**DDX1, ATP-dependent RNA helicase DDX1 in Gallus gallus**

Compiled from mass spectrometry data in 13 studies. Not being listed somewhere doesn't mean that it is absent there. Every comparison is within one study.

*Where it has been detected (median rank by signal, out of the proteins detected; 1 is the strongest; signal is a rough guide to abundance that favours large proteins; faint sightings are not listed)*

• bursa of Fabricius (Gallus gallus with Reticuloendotheliosis virus): rank 200 of 5600 (1 study)
• DT40 cells: rank 280 of 5100 (2 studies, 260 to 300)
• midbrain: rank 470 of 5800 (1 study)
• brain: rank 610 of 6300 (1 study)
• DF-1 cells: rank 480 of 2800 (1 study)
• chondrogenic micromass culture: rank 760 of 5900 (1 study)
• DF-1 cells (Gallus gallus with Infectious bursal disease virus): rank 560 of 2900 (1 study)
• breast muscle: rank 450 of 1300 (1 study)
• embryonic fibroblasts: rank 620 of 2300 (1 study)
• liver: rank 1200 of 5300 (1 study)
• skeletal muscle: rank 620 of 1000 (1 study)
• upper beak epithelium: rank 840 of 1500 (1 study)
• egg tooth: rank 940 of 1400 (1 study)

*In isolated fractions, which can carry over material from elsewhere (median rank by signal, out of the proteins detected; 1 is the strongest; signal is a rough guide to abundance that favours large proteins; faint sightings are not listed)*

• DT40 cells, chromatin: rank 560 of 4200 (1 study)

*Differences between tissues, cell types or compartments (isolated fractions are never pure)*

• Gallus gallus embryo cells | migrasomes (collagen) vs cell body | 1.5x lower (n=3)
• Gallus gallus embryo cells | migrasomes (trypsin) vs cell body | 1.5x lower (n=2)